Schizosaccharomyces pombe isn1 IMP-specific 5'-nucleotidase 1

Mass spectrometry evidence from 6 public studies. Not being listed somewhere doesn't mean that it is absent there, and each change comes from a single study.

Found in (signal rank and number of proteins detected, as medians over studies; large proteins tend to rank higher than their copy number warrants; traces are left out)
  cultured cells  #680 of 1800 (4 studies, 600 to 770)

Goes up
  phosphate-free medium for 4 h vs before starvation [Schizosaccharomyces pombe whole-cell lysates]: 1.4x
  phosphate-free medium for 8 h vs before starvation [Schizosaccharomyces pombe whole-cell lysates]: 1.8x
  phosphate-free medium for 12 h vs before starvation [Schizosaccharomyces pombe whole-cell lysates]: 2x
  phosphate-free medium for 24 h vs before starvation [Schizosaccharomyces pombe whole-cell lysates]: 2.1x
  phosphate starvation for 12 h vs phosphate-replete medium [culture medium of Schizosaccharomyces pombe cells grown in defined synthetic medium for 12 h]: 2.6x (n=3)